IGHV4-61 (Immunoglobulin heavy variable 4-61), Homo sapiens

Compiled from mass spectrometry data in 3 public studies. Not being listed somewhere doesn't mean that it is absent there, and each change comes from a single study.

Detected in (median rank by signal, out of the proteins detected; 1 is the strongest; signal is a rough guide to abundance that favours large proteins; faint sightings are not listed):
bronchoalveolar lavage fluid: no. 570 of 2000 (1 study)
fibroblastic foci: no. 750 of 2700 (1 study)
epithelium overlying fibroblastic foci: no. 1100 of 2500 (1 study)
honeycomb cyst airway: no. 1700 of 3500 (1 study)

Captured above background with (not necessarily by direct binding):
streptolysin O pull-down vs GFP alone, undiluted plasma — Strep-Tactin pull-downs from pooled human blood plasma — 9.8× (n=3, technical repeats)
C5a peptidase pull-down vs GFP alone, undiluted plasma — Strep-Tactin pull-downs from pooled human blood plasma — 3.3× (n=3, technical repeats)
streptolysin O pull-down vs GFP alone, plasma diluted to 50% — Strep-Tactin pull-downs from pooled human blood plasma — 8× (n=3, technical repeats)
C5a peptidase pull-down vs GFP alone, plasma diluted to 50% — Strep-Tactin pull-downs from pooled human blood plasma — 2.8× (n=3, technical repeats)